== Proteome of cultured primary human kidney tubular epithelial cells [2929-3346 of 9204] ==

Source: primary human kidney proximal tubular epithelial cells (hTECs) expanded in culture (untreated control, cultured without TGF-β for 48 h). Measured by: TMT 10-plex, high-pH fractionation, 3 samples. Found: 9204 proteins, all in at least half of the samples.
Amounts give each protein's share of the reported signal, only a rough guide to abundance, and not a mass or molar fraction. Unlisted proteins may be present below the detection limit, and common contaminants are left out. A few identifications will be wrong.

AKT2 [P31751]: 72 ppm; DCLK2 [Q8N568]: 72 ppm; PCBD1 [P61457]: 72 ppm; ATP6V0C [P27449]: 72 ppm; SERF2 [P84101]: 72 ppm; CSNK1D [P48730]: 72 ppm; RPS27L [Q71UM5]: 72 ppm; HMGN2 [P05204]: 72 ppm; PITHD1 [Q9GZP4]: 72 ppm; TOR4A [Q9NXH8]: 72 ppm.
KMT2A [Q03164]: 72 ppm; TFIP11 [Q9UBB9]: 72 ppm; TTYH3 [Q9C0H2]: 72 ppm; INTS13 [Q9NVM9]: 72 ppm; ITPA [Q9BY32]: 72 ppm; DHRS4 [Q9BTZ2]: 72 ppm; TOM1L2 [Q6ZVM7]: 72 ppm; ZMYND8 [Q9ULU4]: 72 ppm; PROSER2 [Q86WR7]: 72 ppm; NPEPL1 [Q8NDH3]: 72 ppm.
UBR3 [Q6ZT12]: 72 ppm; WDR91 [A4D1P6]: 72 ppm; TMEM63B [Q5T3F8]: 72 ppm; OSTF1 [Q92882]: 72 ppm; CD47 [Q08722]: 72 ppm; PHF3 [Q92576]: 71 ppm; MYO9A [B2RTY4]: 71 ppm; CEP290 [J3KNF5]: 71 ppm; RPL29 [P47914]: 71 ppm; ABCD1 [P33897]: 71 ppm.
LPCAT2 [Q7L5N7]: 71 ppm; RAB34 [Q9BZG1]: 71 ppm; MRPL17 [Q9NRX2]: 71 ppm; AP3S1 [Q92572]: 71 ppm; PEX11B [O96011]: 71 ppm; SCPEP1 [Q9HB40]: 71 ppm; ATP6AP1 [Q15904]: 71 ppm; HEBP2 [Q9Y5Z4]: 71 ppm; SYNJ2BP-COX16 [A0A087WUM0]: 71 ppm; LRRC8A [Q8IWT6]: 71 ppm.
SH3BP5L [Q7L8J4]: 71 ppm; CERCAM [Q5T4B2]: 71 ppm; ARHGAP12 [Q8IWW6]: 71 ppm; MAP2 [P11137]: 71 ppm; NCOA5 [Q9HCD5]: 71 ppm; ATP5MG [O75964]: 71 ppm; APAF1 [C9JLV4]: 71 ppm; BCCIP [Q9P287]: 71 ppm; LAMTOR2 [Q9Y2Q5]: 71 ppm; NDUFB6 [O95139]: 71 ppm.
SMPDL3B [Q92485]: 71 ppm; TDRD7 [Q8NHU6]: 71 ppm; NUP62 [P37198]: 71 ppm; B3GAT3 [O94766]: 71 ppm; ATP5ME [P56385]: 71 ppm; RAE1 [P78406]: 71 ppm; MRPL24 [Q96A35]: 71 ppm; WDR6 [A0A087X295]: 71 ppm; COMMD5 [Q9GZQ3]: 71 ppm; HOOK1 [Q9UJC3]: 71 ppm.
TBC1D10B [Q4KMP7]: 71 ppm; MTMR1 [F8WA39]: 70 ppm; ZC2HC1A [Q96GY0]: 70 ppm; METTL13 [Q8N6R0]: 70 ppm; SPATS2 [Q86XZ4]: 70 ppm; STK25 [O00506]: 70 ppm; VPS26B [Q4G0F5]: 70 ppm; CDC16 [Q13042]: 70 ppm; ICT1 [J3KS15]: 70 ppm; EHBP1L1 [Q8N3D4]: 70 ppm.
CCND1 [P24385]: 70 ppm; RFC1 [P35251]: 70 ppm; PPM1A [P35813]: 70 ppm; WASL [O00401]: 70 ppm; CYFIP2 [E7EVJ5]: 70 ppm; PREPL [Q4J6C6]: 70 ppm; RILPL1 [Q5EBL4]: 70 ppm; ERCC2 [P18074]: 70 ppm; SMPD1 [P17405]: 70 ppm; ENDOD1 [O94919]: 70 ppm.
CGNL1 [Q0VF96]: 70 ppm; MMAA [Q8IVH4]: 70 ppm; MFSD10 [D6RE79]: 70 ppm; RRAGB [Q5VZM2]: 69 ppm; MIOS [Q9NXC5]: 69 ppm; TBC1D10A [Q9BXI6]: 69 ppm; MRPL2 [Q5T653]: 69 ppm; CSTB [P04080]: 69 ppm; PDE12 [Q6L8Q7]: 69 ppm; CA2 [P00918]: 69 ppm.
GALNT14 [Q96FL9]: 69 ppm; SH3GLB2 [B7ZC38]: 69 ppm; UGT1A6 [P19224]: 69 ppm; OSBPL9 [Q96SU4]: 69 ppm; SIL1 [Q9H173]: 69 ppm; PLD1 [Q13393]: 69 ppm; CASP7 [P55210]: 69 ppm; XPC [Q01831]: 69 ppm; SARG [Q9BW04]: 69 ppm; MPI [P34949]: 69 ppm.
NOTCH3 [Q9UM47]: 69 ppm; STAG2 [Q8N3U4]: 69 ppm; ATP9A [O75110]: 69 ppm; TCEAL3 [Q969E4]: 69 ppm; SMARCE1 [Q969G3]: 69 ppm; ITPR1 [Q14643]: 69 ppm; RRP9 [O43818]: 69 ppm; CBL [P22681]: 69 ppm; MBOAT7 [Q96N66]: 69 ppm; AK5 [Q9Y6K8]: 69 ppm.
DDX50 [Q9BQ39]: 69 ppm; TRIM33 [E7EN20]: 69 ppm; ODR4 [Q5SWX8]: 69 ppm; VPS52 [Q8N1B4]: 69 ppm; NOB1 [Q9ULX3]: 69 ppm; TBC1D4 [O60343]: 68 ppm; CDC42EP1 [Q00587]: 68 ppm; SNX30 [Q5VWJ9]: 68 ppm; RALBP1 [Q15311]: 68 ppm; NSRP1 [Q9H0G5]: 68 ppm.
SHOC2 [Q9UQ13]: 68 ppm; LTBP1 [Q14766]: 68 ppm; MTX2 [O75431]: 68 ppm; C1orf198 [Q9H425]: 68 ppm; CCDC51 [Q96ER9]: 68 ppm; ECI1 [P42126]: 68 ppm; XAB2 [Q9HCS7]: 68 ppm; LMAN2L [Q9H0V9]: 68 ppm; H1-10 [Q92522]: 68 ppm; CASP8 [Q14790]: 68 ppm.
TAX1BP1 [Q86VP1]: 68 ppm; NOL7 [Q9UMY1]: 68 ppm; ALG1 [Q9BT22]: 68 ppm; GPATCH8 [Q9UKJ3]: 68 ppm; MEPCE [Q7L2J0]: 68 ppm; SMC6 [Q96SB8]: 68 ppm; ARMCX3 [Q9UH62]: 68 ppm; POGLUT3 [Q7Z4H8]: 67 ppm; PYCR2 [Q96C36]: 67 ppm; SMAP1 [Q8IYB5]: 67 ppm.
NECTIN2 [Q92692]: 67 ppm; XDH [P47989]: 67 ppm; NTMT1 [Q9BV86]: 67 ppm; WDR48 [Q8TAF3]: 67 ppm; SLC35B2 [Q8TB61]: 67 ppm; NHERF2 [Q15599]: 67 ppm; WDR7 [Q9Y4E6]: 67 ppm; USP48 [Q86UV5]: 67 ppm; TRMT6 [Q9UJA5]: 67 ppm; MFN1 [Q8IWA4]: 67 ppm.
CPQ [Q9Y646]: 67 ppm; NTPCR [Q9BSD7]: 67 ppm; MTHFD2 [P13995]: 67 ppm; URB2 [Q14146]: 67 ppm; SMG6 [Q86US8]: 67 ppm; SF3B6 [Q9Y3B4]: 67 ppm; PLEKHO2 [Q8TD55]: 67 ppm; HERC1 [Q15751]: 67 ppm; HMGN4 [O00479]: 67 ppm; FKBP14 [Q9NWM8]: 67 ppm.
MCM5 [P33992]: 67 ppm; PPP4R1 [Q8TF05]: 67 ppm; ATP13A3 [Q9H7F0]: 67 ppm; PPIH [O43447]: 67 ppm; GOSR1 [E9PCW1]: 67 ppm; RHBDF2 [Q6PJF5]: 66 ppm; ZC3H11A [O75152]: 66 ppm; DNAJC16 [Q9Y2G8]: 66 ppm; MCCC1 [Q96RQ3]: 66 ppm; SNX18 [Q96RF0]: 66 ppm.
ACSF3 [Q4G176]: 66 ppm; CDK6 [Q00534]: 66 ppm; LZTS2 [Q9BRK4]: 66 ppm; CELF1 [Q92879]: 66 ppm; CCDC91 [Q7Z6B0]: 66 ppm; NOL9 [Q5SY16]: 66 ppm; UBAP1 [Q9NZ09]: 66 ppm; TGFBR1 [P36897]: 66 ppm; MOB1B [Q7L9L4]: 66 ppm; SRPK1 [Q96SB4]: 66 ppm.
TPD52 [P55327]: 66 ppm; MRPS30 [Q9NP92]: 66 ppm; FMNL3 [Q8IVF7]: 66 ppm; MRPS34 [C9JJ19]: 66 ppm; DENND3 [E9PF32]: 66 ppm; ASH2L [Q9UBL3]: 66 ppm; ACAT2 [Q9BWD1]: 66 ppm; ZNF800 [Q2TB10]: 66 ppm; IFI35 [P80217]: 66 ppm; MET [P08581]: 66 ppm.
CDK4 [P11802]: 66 ppm; HECTD4 [F8VWT9]: 66 ppm; CSPG4 [Q6UVK1]: 66 ppm; TAPBP [A2AB90]: 66 ppm; EOGT [Q5NDL2]: 66 ppm; TRIM56 [Q9BRZ2]: 66 ppm; TSR1 [Q2NL82]: 66 ppm; NUP85 [Q9BW27]: 65 ppm; USP25 [Q9UHP3]: 65 ppm; AKT3 [Q9Y243]: 65 ppm.
MRPL48 [Q96GC5]: 65 ppm; TBCC [Q15814]: 65 ppm; SRPK2 [P78362]: 65 ppm; DNTTIP2 [Q5QJE6]: 65 ppm; TUBG1 [P23258]: 65 ppm; EIF2B2 [P49770]: 65 ppm; URB1 [O60287]: 65 ppm; UQCRQ [O14949]: 65 ppm; CDR2L [Q86X02]: 65 ppm; UBXN1 [Q04323]: 65 ppm.
CAPN7 [Q9Y6W3]: 65 ppm; BPGM [P07738]: 65 ppm; REPS1 [Q96D71]: 65 ppm; KPNA4 [O00629]: 65 ppm; CSTF1 [Q05048]: 65 ppm; HELZ2 [Q9BYK8]: 65 ppm; ANKRD2 [Q9GZV1]: 65 ppm; HPS3 [Q969F9]: 65 ppm; BLTP2 [Q14667]: 65 ppm; SLAIN2 [Q9P270]: 65 ppm.
CCDC90B [Q9GZT6]: 65 ppm; WDR47 [O94967]: 65 ppm; NCS1 [P62166]: 65 ppm; MAOB [P27338]: 64 ppm; OTUD7B [Q6GQQ9]: 64 ppm; IDI1 [Q13907]: 64 ppm; SHANK2 [Q9UPX8]: 64 ppm; PPWD1 [Q96BP3]: 64 ppm; HAGH [Q16775]: 64 ppm; GTF2H4 [Q92759]: 64 ppm.
KDM3B [Q7LBC6]: 64 ppm; EIF4E2 [B8ZZ50]: 64 ppm; FKBP11 [F8VU90]: 64 ppm; NUDT2 [P50583]: 64 ppm; ELP3 [Q9H9T3]: 64 ppm; SMPD4 [Q9NXE4]: 64 ppm; CPM [P14384]: 64 ppm; COPS7A [Q9UBW8]: 64 ppm; HARS2 [P49590]: 64 ppm; GGA1 [Q9UJY5]: 64 ppm.
GPHN [Q9NQX3]: 64 ppm; PDPK1 [O15530]: 64 ppm; OXR1 [Q8N573]: 64 ppm; ARFIP2 [P53365]: 64 ppm; MRPL28 [Q4TT38]: 64 ppm; YTHDC1 [J3QR07]: 64 ppm; TBC1D2B [Q9UPU7]: 64 ppm; FYTTD1 [Q96QD9]: 64 ppm; TAOK2 [Q9UL54]: 64 ppm; PAM [P19021]: 64 ppm.
DCN [P07585]: 64 ppm; ANKRD52 [Q8NB46]: 64 ppm; SNTB1 [Q13884]: 64 ppm; IFT172 [Q9UG01]: 63 ppm; GALC [P54803]: 63 ppm; COASY [Q13057]: 63 ppm; CNOT2 [Q9NZN8]: 63 ppm; MIF4GD [A9UHW6]: 63 ppm; SLC25A10 [Q9UBX3]: 63 ppm; UFSP2 [Q9NUQ7]: 63 ppm.
RAB4A [P20338]: 63 ppm; HSPA13 [P48723]: 63 ppm; STX18 [Q9P2W9]: 63 ppm; MMP2 [P08253]: 63 ppm; ARGLU1 [Q9NWB6]: 63 ppm; UFC1 [Q9Y3C8]: 63 ppm; SCAMP3 [O14828]: 63 ppm; ANKRD44 [Q8N8A2]: 63 ppm; TELO2 [Q9Y4R8]: 63 ppm; CCNH [P51946]: 63 ppm.
KATNAL1 [Q9BW62]: 63 ppm; SYNC [Q9H7C4]: 63 ppm; TXNRD2 [D3YTF8]: 63 ppm; CRIP1 [P50238]: 63 ppm; TARS2 [Q9BW92]: 63 ppm; SLC35F6 [Q8N357]: 63 ppm; TFB2M [Q9H5Q4]: 63 ppm; RNASEL [Q05823]: 63 ppm; ATP11C [A0A067XG54]: 63 ppm; ANKIB1 [Q9P2G1]: 62 ppm.
SHC1 [P29353]: 62 ppm; PCID2 [Q5JVF3]: 62 ppm; PSTPIP2 [Q9H939]: 62 ppm; MYADM [Q96S97]: 62 ppm; ARHGAP21 [Q5T5U3]: 62 ppm; UBA7 [P41226]: 62 ppm; VLDLR [P98155]: 62 ppm; PTBP3 [O95758]: 62 ppm; LPCAT1 [Q8NF37]: 62 ppm; PIGS [Q96S52]: 62 ppm.
RABGAP1L [Q5R372]: 62 ppm; SPRYD4 [Q8WW59]: 62 ppm; HOMER3 [Q9NSC5]: 62 ppm; PLAT [P00750]: 62 ppm; LARP4 [Q71RC2]: 62 ppm; NDUFB10 [H3BPJ9]: 62 ppm; EDEM3 [Q9BZQ6]: 62 ppm; FECH [P22830]: 62 ppm; TRIM4 [Q9C037]: 62 ppm; SPCS1 [Q9Y6A9]: 62 ppm.
MCM3AP [O60318]: 62 ppm; DMXL2 [Q8TDJ6]: 62 ppm; LMOD1 [P29536]: 62 ppm; KIF3A [Q9Y496]: 62 ppm; EPCAM [P16422]: 62 ppm; NARS2 [Q96I59]: 62 ppm; PLGRKT [Q9HBL7]: 62 ppm; TBC1D23 [Q9NUY8]: 62 ppm; FUT8 [Q9BYC5]: 62 ppm; GSPT2 [Q8IYD1]: 62 ppm.
GCLM [P48507]: 62 ppm; MICU1 [F6XEV2]: 62 ppm; PAFAH1B3 [Q15102]: 62 ppm; BCR [P11274]: 62 ppm; RNASET2 [D6RHI9]: 62 ppm; TBC1D13 [Q9NVG8]: 62 ppm; PRAF2 [O60831]: 62 ppm; NUB1 [Q9Y5A7]: 62 ppm; ILVBL [A1L0T0]: 62 ppm; INTS6 [Q9UL03]: 62 ppm.
TRAPPC11 [Q7Z392]: 62 ppm; RIOK1 [Q9BRS2]: 62 ppm; PEX1 [O43933]: 62 ppm; CIAO1 [O76071]: 62 ppm; ERLIN1 [O75477]: 62 ppm; ZFYVE19 [H3BRF9]: 62 ppm; TNIK [Q9UKE5]: 62 ppm; RP2 [O75695]: 61 ppm; HSPBP1 [Q9NZL4]: 61 ppm; PSMB9 [P28065]: 61 ppm.
GDAP2 [Q9NXN4]: 61 ppm; TRMT1 [Q9NXH9]: 61 ppm; WDR45B [Q5MNZ6]: 61 ppm; NOL8 [Q76FK4]: 61 ppm; ARHGDIB [P52566]: 61 ppm; RPRD1B [Q9NQG5]: 61 ppm; NDUFS7 [F5H5N1]: 61 ppm; IFIT5 [Q13325]: 61 ppm; NDUFAF4 [Q9P032]: 61 ppm; MORC3 [Q14149]: 61 ppm.
RNPS1 [H3BMM9]: 61 ppm; SHROOM3 [Q8TF72]: 61 ppm; CTBS [Q01459]: 61 ppm; GRWD1 [Q9BQ67]: 61 ppm; ENG [P17813]: 61 ppm; PLEKHG2 [Q9H7P9]: 61 ppm; KNTC1 [P50748]: 61 ppm; CTSL [P07711]: 61 ppm; PSPH [C9JBI3]: 61 ppm; HEATR5A [Q86XA9]: 61 ppm.
ADAM17 [P78536]: 61 ppm; TBCEL [Q5QJ74]: 61 ppm; VEZT [Q9HBM0]: 61 ppm; ACADSB [P45954]: 61 ppm; RAP2C [Q9Y3L5]: 61 ppm; GPKOW [Q92917]: 61 ppm; PEAK1 [Q9H792]: 61 ppm; HNRNPLL [Q8WVV9]: 61 ppm; RMDN1 [Q96DB5]: 61 ppm; CHD3 [Q12873]: 61 ppm.
RTN3 [O95197]: 61 ppm; FGF2 [P09038]: 61 ppm; NELFB [Q8WX92]: 61 ppm; KIF3B [O15066]: 61 ppm; FAM136A [Q96C01]: 60 ppm; FRG1 [Q14331]: 60 ppm; SRA1 [Q9HD15]: 60 ppm; VPS25 [Q9BRG1]: 60 ppm; FAU [P62861]: 60 ppm; CCPG1 [Q9ULG6]: 60 ppm.
PATJ [Q8NI35]: 60 ppm; UBL4A [P11441]: 60 ppm; TSPO [P30536]: 60 ppm; TRAPPC6B [Q86SZ2]: 60 ppm; TOP2A [P11388]: 60 ppm; PREB [Q9HCU5]: 60 ppm; CHD8 [Q9HCK8]: 60 ppm; PRKD2 [Q9BZL6]: 60 ppm; SIN3B [O75182]: 60 ppm; TGFB2 [P61812]: 60 ppm.
CD46 [P15529]: 60 ppm; PRKCD [Q05655]: 60 ppm; PKP4 [Q99569]: 60 ppm; EMC7 [Q9NPA0]: 60 ppm; MRVI1 [H0YI08]: 60 ppm; PPIE [Q9UNP9]: 60 ppm; HMGB3 [O15347]: 60 ppm; TRIM3 [O75382]: 60 ppm; COMMD9 [Q9P000]: 60 ppm; POGZ [Q7Z3K3]: 60 ppm.
TAB1 [Q15750]: 60 ppm; ACP1 [P24666]: 60 ppm; HDAC6 [Q9UBN7]: 60 ppm; ZDHHC5 [Q9C0B5]: 60 ppm; BAG5 [Q9UL15]: 60 ppm; LIMD1 [Q9UGP4]: 60 ppm; EARS2 [Q5JPH6]: 60 ppm; PCOLCE [Q15113]: 60 ppm; PTTG1IP [P53801]: 60 ppm; VAMP2 [J3QRU4]: 60 ppm.
IFT140 [Q96RY7]: 60 ppm; ZFYVE16 [Q7Z3T8]: 59 ppm; RMND1 [Q9NWS8]: 59 ppm; PGGT1B [P53609]: 59 ppm; PRUNE2 [Q8WUY3]: 59 ppm; SCO1 [J3QL56]: 59 ppm; PDCL3 [Q9H2J4]: 59 ppm; KDSR [Q06136]: 59 ppm; SPAST [Q9UBP0]: 59 ppm; COX6B1 [P14854]: 59 ppm.
GMPPA [Q96IJ6]: 59 ppm; WDHD1 [O75717]: 59 ppm; MDC1 [Q14676]: 59 ppm; MCMBP [Q9BTE3]: 59 ppm; NAA16 [Q6N069]: 59 ppm; PPIC [P45877]: 59 ppm; GHDC [Q8N2G8]: 59 ppm; SMAD4 [K7EIU8]: 59 ppm.